## Danio rerio ba1 Hemoglobin subunit beta-1

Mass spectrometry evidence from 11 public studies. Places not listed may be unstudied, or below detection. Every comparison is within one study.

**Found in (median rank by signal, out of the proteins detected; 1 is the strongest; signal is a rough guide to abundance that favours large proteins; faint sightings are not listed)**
* liver [rank 2 of 3000 (2 studies, 1 to 2)]
* heart [rank 2 of 1200 (1 study)]
* atrium [rank 5 of 5300 (1 study)]
* heart atrium [rank 2 of 830 (1 study)]
* testis [rank 4 of 1100 (1 study)]
* eye [rank 8 of 1700 (2 studies, 4 to 11)]
* retina [rank 7 of 1300 (1 study)]
* ventricle [rank 28 of 5000 (1 study)]
* brain [rank 120 of 800 (1 study)]
* heart ventricle [rank 130 of 440 (1 study)]
* medulla oblongata [rank 310 of 580 (1 study)]

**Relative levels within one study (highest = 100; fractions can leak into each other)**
* fractions of heart ventricle: whole 100, half-decellularized extracellular matrix 36